**SAUSA300_0688 Oxidoreductase, aldo/keto reductase family in Staphylococcus aureus**

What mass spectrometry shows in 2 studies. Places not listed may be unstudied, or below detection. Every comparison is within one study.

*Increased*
- cells of Staphylococcus aureus USA300 LAC grown in TSB | 16 h vs 3 h of growth | 2.2× (n=4)

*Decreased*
- secreted proteins from Staphylococcus aureus USA300 LAC cultures grown in TSB | 6 h vs 3 h of growth | 1.5× (n=4)

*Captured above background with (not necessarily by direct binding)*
- probe-labelled proteins enriched from live Staphylococcus aureus USA300 TnpdxS cells | PL10 probe enrichment vs DMSO | 2.5× (n=3)
- probe-labelled proteins enriched from live Staphylococcus aureus USA300 TnpdxS cells | PL11 probe enrichment vs DMSO | 4.7× (n=3)